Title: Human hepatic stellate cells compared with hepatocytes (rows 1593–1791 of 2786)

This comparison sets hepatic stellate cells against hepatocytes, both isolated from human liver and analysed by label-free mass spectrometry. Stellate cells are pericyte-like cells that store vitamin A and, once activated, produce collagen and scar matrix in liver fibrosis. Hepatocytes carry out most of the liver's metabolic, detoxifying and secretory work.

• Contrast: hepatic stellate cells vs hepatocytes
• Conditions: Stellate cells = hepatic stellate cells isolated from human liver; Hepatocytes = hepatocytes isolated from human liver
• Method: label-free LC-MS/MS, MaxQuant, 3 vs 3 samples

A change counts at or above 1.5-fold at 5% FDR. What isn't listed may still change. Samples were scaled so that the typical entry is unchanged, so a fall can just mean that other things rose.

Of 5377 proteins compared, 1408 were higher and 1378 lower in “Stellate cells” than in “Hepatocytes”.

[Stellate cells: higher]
• NUDCD1 (NudC domain-containing protein 1) [Q96RS6]; 5.7x, 3/3 agree
• ANO6 (Anoctamin-6) [Q4KMQ2]; 5.6x, 3/3 agree
• PSME3 (Proteasome activator complex subunit 3) [P61289]; 5.6x, 3/3 agree
• IARS1 (Isoleucine--tRNA ligase, cytoplasmic) [P41252]; 5.6x, 3/3 agree
• DPY19L3 (Protein C-mannosyl-transferase DPY19L3) [Q6ZPD9]; 5.6x, 3/3 agree
• MCU (Calcium uniporter protein, mitochondrial) [Q8NE86]; 5.6x, 3/3 agree
• DNAJC7 (DnaJ homolog subfamily C member 7) [Q99615]; 5.6x, 3/3 agree
• UTP25 (U3 small nucleolar RNA-associated protein 25 homolog) [Q68CQ4]; 5.6x, 3/3 agree
• BLOC1S2 (Biogenesis of lysosome-related organelles complex 1 subunit 2) [Q6QNY1]; 5.5x, 3/3 agree
• TLN2 (Talin-2) [Q9Y4G6]; 5.5x, 3/3 agree
• CAMK2G (Calcium/calmodulin-dependent protein kinase type II subunit gamma) [Q13555]; 5.5x, 3/3 agree
• CIAPIN1 (Anamorsin) [Q6FI81]; 5.5x, 3/3 agree
• NAA35 (N-alpha-acetyltransferase 35, NatC auxiliary subunit) [Q5VZE5]; 5.4x, 3/3 agree
• ATP6V1G1 (V-type proton ATPase subunit G 1) [O75348]; 5.4x, 3/3 agree
• PXN (Paxillin) [P49023]; 5.4x, 3/3 agree
• RELCH (RAB11-binding protein RELCH) [Q9P260]; 5.4x, 3/3 agree
• HLA-A (HLA class I histocompatibility antigen, A alpha chain) [P04439]; 5.4x, 3/3 agree
• TUBGCP3 (Gamma-tubulin complex component 3) [Q96CW5]; 5.4x, 3/3 agree
• DOCK7 (Dedicator of cytokinesis protein 7) [Q96N67]; 5.4x, 3/3 agree
• RHOC (Rho-related GTP-binding protein RhoC) [P08134]; 5.4x, 3/3 agree
• AHCYL1 (S-adenosylhomocysteine hydrolase-like protein 1) [O43865]; 5.4x, 3/3 agree
• VPS39 (Vam6/Vps39-like protein) [Q96JC1]; 5.4x, 3/3 agree
• SGTA (Small glutamine-rich tetratricopeptide repeat-containing protein alpha) [O43765]; 5.4x, 3/3 agree
• TGFBRAP1 (Transforming growth factor-beta receptor-associated protein 1) [Q8WUH2]; 5.4x, 3/3 agree
• AP3B1 (AP-3 complex subunit beta-1) [O00203]; 5.4x, 3/3 agree
• RAB35 (Ras-related protein Rab-35) [Q15286]; 5.4x, 3/3 agree
• PLA2G15 (Lysosomal phospholipase A and acyltransferase) [Q8NCC3]; 5.3x, 3/3 agree
• SEPTIN7 (Septin-7) [Q16181]; 5.3x, 3/3 agree
• WASHC2A (WASH complex subunit 2A) [Q641Q2]; 5.3x, 3/3 agree
• UBE2H (Ubiquitin-conjugating enzyme E2 H) [P62256]; 5.3x, 3/3 agree
• UBE2Q1 (Ubiquitin-conjugating enzyme E2 Q1) [Q7Z7E8]; 5.2x, 3/3 agree
• GNAS (Guanine nucleotide-binding protein G(s) subunit alpha isoforms short) [P63092]; 5.2x, 3/3 agree
• IFITM3 (Interferon-induced transmembrane protein 3) [Q01628]; 5.2x, 3/3 agree
• ELOB (Elongin-B) [Q15370]; 5.2x, 3/3 agree
• BNIP3L (BCL2/adenovirus E1B 19 kDa protein-interacting protein 3-like) [O60238]; 5.2x, 3/3 agree
• SMARCA1 (SWI/SNF-related matrix-associated actin-dependent regulator of chromatin subfamily A member 1) [P28370]; 5.2x, 3/3 agree
• AP3D1 (AP-3 complex subunit delta-1) [O14617]; 5.2x, 3/3 agree
• EBNA1BP2 (Probable rRNA-processing protein EBP2) [Q99848]; 5.2x, 3/3 agree
• HMGA1 (High mobility group protein HMG-I/HMG-Y) [P17096]; 5.1x, 3/3 agree
• VCL (Vinculin) [P18206]; 5.1x, 3/3 agree
• PIGK (GPI-anchor transamidase) [Q92643]; 5.1x, 3/3 agree
• WDR6 (tRNA (34-2'-O)-methyltransferase regulator WDR6) [Q9NNW5]; 5.1x, 3/3 agree
• SEPTIN2 (Septin-2) [Q15019]; 5.1x, 3/3 agree
• ABI1 (Abl interactor 1) [Q8IZP0]; 5.1x, 3/3 agree
• CDK5 (Cyclin-dependent kinase 5) [Q00535]; 5.1x, 3/3 agree
• SURF6 (Surfeit locus protein 6) [O75683]; 5.1x, 3/3 agree
• ARPP19 (cAMP-regulated phosphoprotein 19) [P56211]; 5.1x, 3/3 agree
• FXR2 (RNA-binding protein FXR2) [P51116]; 5.1x, 3/3 agree
• TMEM201 (Transmembrane protein 201) [Q5SNT2]; 5.1x, 3/3 agree
• WDR77 (Methylosome protein WDR77) [Q9BQA1]; 5.1x, 3/3 agree
• DEGS1 (Sphingolipid delta(4)-desaturase DES1) [O15121]; 5x, 3/3 agree
• HSPH1 (Heat shock protein 105 kDa) [Q92598]; 5x, 3/3 agree
• B3GALT6 (Beta-1,3-galactosyltransferase 6) [Q96L58]; 5x, 3/3 agree
• USP14 (Ubiquitin carboxyl-terminal hydrolase 14) [P54578]; 5x, 3/3 agree
• TIPRL (TIP41-like protein) [O75663]; 5x, 3/3 agree
• COG2 (Conserved oligomeric Golgi complex subunit 2) [Q14746]; 5x, 3/3 agree
• TMF1 (TATA element modulatory factor) [P82094]; 5x, 3/3 agree
• CARS1 (Cysteine--tRNA ligase, cytoplasmic) [P49589]; 5x, 3/3 agree
• ILK (Scaffold protein ILK) [Q13418]; 5x, 3/3 agree
• PSPC1 (Paraspeckle component 1) [Q8WXF1]; 4.9x, 3/3 agree
• VTA1 (Vacuolar protein sorting-associated protein VTA1 homolog) [Q9NP79]; 4.9x, 3/3 agree
• TNPO1 (Transportin-1) [Q92973]; 4.9x, 3/3 agree
• NCSTN (Nicastrin) [Q92542]; 4.9x, 3/3 agree
• SMC4 (Structural maintenance of chromosomes protein 4) [Q9NTJ3]; 4.9x, 3/3 agree
• NISCH (Nischarin) [Q9Y2I1]; 4.9x, 3/3 agree
• IMP4 (U3 small nucleolar ribonucleoprotein protein IMP4) [Q96G21]; 4.9x, 3/3 agree

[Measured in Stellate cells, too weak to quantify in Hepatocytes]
• KIF13A (Kinesin-like protein KIF13A) [Q9H1H9]; 3/3 replicates
• EFEMP2 (EGF-containing fibulin-like extracellular matrix protein 2) [O95967]; 3/3 replicates
• ADAMTS2 (A disintegrin and metalloproteinase with thrombospondin motifs 2) [O95450]; 3/3 replicates
• MEGF6 (Multiple epidermal growth factor-like domains protein 6) [O75095]; 3/3 replicates
• CRYZL1 (Quinone oxidoreductase-like protein 1) [O95825]; 3/3 replicates
• UGCG (Ceramide glucosyltransferase) [Q16739]; 3/3 replicates
• REEP4 (Receptor expression-enhancing protein 4) [Q9H6H4]; 3/3 replicates
• LARP6 (La-related protein 6) [Q9BRS8]; 3/3 replicates
• STEAP2 (Metalloreductase STEAP2) [Q8NFT2]; 3/3 replicates
• DNAJA4 (DnaJ homolog subfamily A member 4) [Q8WW22]; 3/3 replicates
• EXT2 (Exostosin-2) [Q93063]; 3/3 replicates
• SMG1 (Serine/threonine-protein kinase SMG1) [Q96Q15]; 3/3 replicates
• DAPK1 (Death-associated protein kinase 1) [P53355]; 3/3 replicates
• RAB6B (Ras-related protein Rab-6B) [Q9NRW1]; 3/3 replicates
• SAMD9 (Sterile alpha motif domain-containing protein 9) [Q5K651]; 3/3 replicates
• SGTB (Small glutamine-rich tetratricopeptide repeat-containing protein beta) [Q96EQ0]; 3/3 replicates
• SASH1 (SAM and SH3 domain-containing protein 1) [O94885]; 3/3 replicates
• EIF2AK3 (Eukaryotic translation initiation factor 2-alpha kinase 3) [Q9NZJ5]; 3/3 replicates
• PRKCI (Protein kinase C iota type) [P41743]; 3/3 replicates
• ACAP2 (Arf-GAP with coiled-coil, ANK repeat and PH domain-containing protein 2) [Q15057]; 3/3 replicates
• NPM3 (Nucleoplasmin-3) [O75607]; 3/3 replicates
• DNAJC9 (DnaJ homolog subfamily C member 9) [Q8WXX5]; 3/3 replicates
• SORT1 (Sortilin) [Q99523]; 3/3 replicates
• PODN (Podocan) [Q7Z5L7]; 3/3 replicates
• STARD3NL (STARD3 N-terminal-like protein) [O95772]; 3/3 replicates
• POMK (Protein O-mannose kinase) [Q9H5K3]; 3/3 replicates
• SNRNP27 (U4/U6.U5 small nuclear ribonucleoprotein 27 kDa protein) [Q8WVK2]; 3/3 replicates
• ZFYVE21 (Zinc finger FYVE domain-containing protein 21) [Q9BQ24]; 3/3 replicates
• SELENON (Selenoprotein N) [Q9NZV5]; 3/3 replicates
• ATF6B (Cyclic AMP-dependent transcription factor ATF-6 beta) [Q99941]; 3/3 replicates
• NPR2 (Atrial natriuretic peptide receptor 2) [P20594]; 3/3 replicates
• HOMER3 (Homer protein homolog 3) [Q9NSC5]; 3/3 replicates
• CD58 (Lymphocyte function-associated antigen 3) [P19256]; 3/3 replicates
• SELENOM (Selenoprotein M) [Q8WWX9]; 3/3 replicates
• BTN2A1 (Butyrophilin subfamily 2 member A1) [Q7KYR7]; 3/3 replicates
• ITGBL1 (Integrin beta-like protein 1) [O95965]; 3/3 replicates
• C12orf57 (Protein C10) [Q99622]; 3/3 replicates
• TNC (Tenascin) [P24821]; 3/3 replicates
• SLC9A9 (Sodium/hydrogen exchanger 9) [Q8IVB4]; 3/3 replicates
• RAB30 (Ras-related protein Rab-30) [Q15771]; 3/3 replicates
• SPPL2B (Signal peptide peptidase-like 2B) [Q8TCT7]; 3/3 replicates
• ADAMTS1 (A disintegrin and metalloproteinase with thrombospondin motifs 1) [Q9UHI8]; 3/3 replicates
• SEL1L3 (Protein sel-1 homolog 3) [Q68CR1]; 3/3 replicates
• NDE1 (Nuclear distribution protein nudE homolog 1) [Q9NXR1]; 3/3 replicates
• SLC7A11 (Cystine/glutamate transporter) [Q9UPY5]; 3/3 replicates
• ABI3BP (Target of Nesh-SH3) [Q7Z7G0]; 3/3 replicates
• LTBP3 (Latent-transforming growth factor beta-binding protein 3) [Q9NS15]; 3/3 replicates
• BPGM (Bisphosphoglycerate mutase) [P07738]; 3/3 replicates
• LPCAT4 (Lysophospholipid acyltransferase LPCAT4) [Q643R3]; 3/3 replicates
• PPP3CC (Serine/threonine-protein phosphatase 2B catalytic subunit gamma isoform) [P48454]; 3/3 replicates
• MFSD5 (Molybdate-anion transporter) [Q6N075]; 3/3 replicates
• AP1G2 (AP-1 complex subunit gamma-like 2) [O75843]; 3/3 replicates
• GIT1 (ARF GTPase-activating protein GIT1) [Q9Y2X7]; 3/3 replicates
• ABR (Active breakpoint cluster region-related protein) [Q12979]; 3/3 replicates
• TRIP10 (Cdc42-interacting protein 4) [Q15642]; 3/3 replicates
• WDFY3 (WD repeat and FYVE domain-containing protein 3) [Q8IZQ1]; 3/3 replicates
• CLMP (CXADR-like membrane protein) [Q9H6B4]; 3/3 replicates
• USP11 (Ubiquitin carboxyl-terminal hydrolase 11) [P51784]; 3/3 replicates
• MTMR6 (Phosphatidylinositol-3,5-bisphosphate 3-phosphatase MTMR6) [Q9Y217]; 3/3 replicates
• VLDLR (Very low-density lipoprotein receptor) [P98155]; 3/3 replicates
• VSIR (V-type immunoglobulin domain-containing suppressor of T-cell activation) [Q9H7M9]; 3/3 replicates
• SCARF2 (Scavenger receptor class F member 2) [Q96GP6]; 3/3 replicates
• STX2 (Syntaxin-2) [P32856]; 3/3 replicates
• RIMOC1 (RAB7A-interacting MON1-CCZ1 complex subunit 1) [A6NDU8]; 3/3 replicates
• MSH2 (DNA mismatch repair protein Msh2) [P43246]; 3/3 replicates
• ISLR (Immunoglobulin superfamily containing leucine-rich repeat protein) [O14498]; 3/3 replicates
• TBC1D2 (TBC1 domain family member 2A) [Q9BYX2]; 3/3 replicates

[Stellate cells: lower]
• DDAH1 (N(G),N(G)-dimethylarginine dimethylaminohydrolase 1) [O94760]; 10x, 3/3 agree
• PLPBP (Pyridoxal phosphate homeostasis protein) [O94903]; 10x, 3/3 agree
• APOE (Apolipoprotein E) [P02649]; 10x, 3/3 agree
• TMEM177 (Transmembrane protein 177) [Q53S58]; 10x, 3/3 agree
• HEBP2 (Heme-binding protein 2) [Q9Y5Z4]; 10x, 3/3 agree
• MACROD1 (ADP-ribose glycohydrolase MACROD1) [Q9BQ69]; 10x, 3/3 agree
• B4DLN1 (Mitochondrial dicarboxylate carrier); 9.9x, 3/3 agree
• COASY (Bifunctional coenzyme A synthase) [Q13057]; 9.9x, 3/3 agree
• DTX3L (E3 ubiquitin-protein ligase DTX3L) [Q8TDB6]; 9.9x, 2/2 agree
• RAB43 (Ras-related protein Rab-43) [Q86YS6]; 9.9x, 3/3 agree
• SLC46A3 (Lysosomal proton-coupled steroid conjugate and bile acid symporter SLC46A3) [Q7Z3Q1]; 9.9x, 3/3 agree
• ITPR2 (Inositol 1,4,5-trisphosphate-gated calcium channel ITPR2) [Q14571]; 9.8x, 3/3 agree
• SLC27A3 (Long-chain fatty acid transport protein 3) [Q5K4L6]; 9.8x, 3/3 agree
• DBI (Acyl-CoA-binding protein) [P07108]; 9.8x, 3/3 agree
• GATD3 (Glutamine amidotransferase class 1 domain containing 3) [H7C2G3]; 9.7x, 3/3 agree
• D2HGDH (D-2-hydroxyglutarate dehydrogenase, mitochondrial) [Q8N465]; 9.7x, 3/3 agree
• FAM98C (Protein FAM98C) [Q17RN3]; 9.7x, 2/2 agree
• ABCD3 (ATP-binding cassette sub-family D member 3) [P28288]; 9.7x, 3/3 agree
• LBR (Delta(14)-sterol reductase LBR) [Q14739]; 9.7x, 3/3 agree
• NCOA2 (Nuclear receptor coactivator 2) [Q15596]; 9.6x, 2/2 agree
• GOT2 (Aspartate aminotransferase, mitochondrial) [P00505]; 9.6x, 3/3 agree
• RALGAPA2 (Ral GTPase-activating protein subunit alpha-2) [Q2PPJ7]; 9.6x, 3/3 agree
• PKP4 (Plakophilin-4) [Q99569]; 9.5x, 3/3 agree
• THEM6 (Protein THEM6) [Q8WUY1]; 9.5x, 3/3 agree
• ENPEP (Glutamyl aminopeptidase) [Q07075]; 9.5x, 2/2 agree
• TMEM120A (Transmembrane protein 120A) [Q9BXJ8]; 9.5x, 3/3 agree
• RMND1 (Required for meiotic nuclear division protein 1 homolog) [Q9NWS8]; 9.4x, 3/3 agree
• CBR1 (Carbonyl reductase [NADPH] 1) [P16152]; 9.3x, 3/3 agree
• COX7A2 (Cytochrome c oxidase subunit 7A2, mitochondrial) [P14406]; 9.3x, 3/3 agree
• ACSF3 (Malonate--CoA ligase ACSF3, mitochondrial) [Q4G176]; 9.2x, 3/3 agree
• PGLYRP2 (N-acetylmuramoyl-L-alanine amidase) [Q96PD5]; 9.2x, 3/3 agree
• AGPAT2 (1-acyl-sn-glycerol-3-phosphate acyltransferase beta) [O15120]; 9.2x, 3/3 agree
• NDUFB2 (NADH dehydrogenase [ubiquinone] 1 beta subcomplex subunit 2, mitochondrial) [O95178]; 9.1x, 2/2 agree
• ACAT2 (Acetyl-CoA acetyltransferase, cytosolic) [Q9BWD1]; 9x, 3/3 agree
• ACSS2 (Acetyl-coenzyme A synthetase, cytoplasmic) [Q9NR19]; 9x, 3/3 agree
• WWOX (WW domain-containing oxidoreductase) [Q9NZC7]; 9x, 2/2 agree
• PCSK6 (Proprotein convertase subtilisin/kexin type 6) [P29122]; 8.9x, 2/2 agree
• OMA1 (Metalloendopeptidase OMA1, mitochondrial) [Q96E52]; 8.9x, 3/3 agree
• TMEM176A (Transmembrane protein 176A) [Q96HP8]; 8.9x, 2/2 agree
• TM4SF4 (Transmembrane 4 L6 family member 4) [P48230]; 8.9x, 2/2 agree
• DNAJA3 (DnaJ homolog subfamily A member 3, mitochondrial) [Q96EY1]; 8.8x, 3/3 agree
• PTER (N-acetyltaurine hydrolase) [Q96BW5]; 8.8x, 2/2 agree
• SPR (Sepiapterin reductase) [P35270]; 8.8x, 3/3 agree
• NARS2 (Asparaginyl-tRNA synthetase) [Q96I59]; 8.8x, 3/3 agree
• RTN4IP1 (NAD(P)H oxidoreductase RTN4IP1, mitochondrial) [Q8WWV3]; 8.8x, 2/2 agree
• EFHD1 (EF-hand domain-containing protein D1) [Q9BUP0]; 8.8x, 3/3 agree
• HMGN5 (High mobility group nucleosome-binding domain-containing protein 5) [P82970]; 8.8x, 2/2 agree
• SLC25A46 (Mitochondrial outer membrane protein SLC25A46) [Q96AG3]; 8.7x, 3/3 agree
• HADHA (Trifunctional enzyme subunit alpha, mitochondrial) [P40939]; 8.7x, 3/3 agree
• NIT1 (Deaminated glutathione amidase) [Q86X76]; 8.7x, 3/3 agree
• CBR3 (Carbonyl reductase [NADPH] 3) [O75828]; 8.7x, 3/3 agree
• PEX6 (Peroxisomal ATPase PEX6) [Q13608]; 8.7x, 3/3 agree
• OCIAD2 (OCIA domain-containing protein 2) [Q56VL3]; 8.7x, 3/3 agree
• MGST1 (Microsomal glutathione S-transferase 1) [P10620]; 8.6x, 3/3 agree
• UQCRC2 (Cytochrome b-c1 complex subunit 2, mitochondrial) [P22695]; 8.6x, 3/3 agree
• SLC25A17 (Peroxisomal membrane protein PMP34) [O43808]; 8.6x, 3/3 agree
• CETN2 (Centrin-2) [P41208]; 8.6x, 2/2 agree
• SLC25A25 (Mitochondrial adenyl nucleotide antiporter SLC25A25) [Q6KCM7]; 8.6x, 3/3 agree
• CERS2 (Ceramide synthase 2) [Q96G23]; 8.6x, 3/3 agree
• COX6C (Cytochrome c oxidase subunit 6C) [P09669]; 8.5x, 3/3 agree
• MT2A/MT1X/MT1G (Metallothionein-2) [P02795]; 8.5x, 3/3 agree
• AGFG2 (Arf-GAP domain and FG repeat-containing protein 2) [O95081]; 8.5x, 2/2 agree
• TYMP (Thymidine phosphorylase) [P19971]; 8.4x, 3/3 agree
• ALDH9A1 (4-trimethylaminobutyraldehyde dehydrogenase) [P49189]; 8.4x, 3/3 agree
• PPA2 (Inorganic pyrophosphatase 2, mitochondrial) [Q9H2U2]; 8.4x, 3/3 agree
• CNIH1 (Protein cornichon homolog 1) [O95406]; 8.4x, 3/3 agree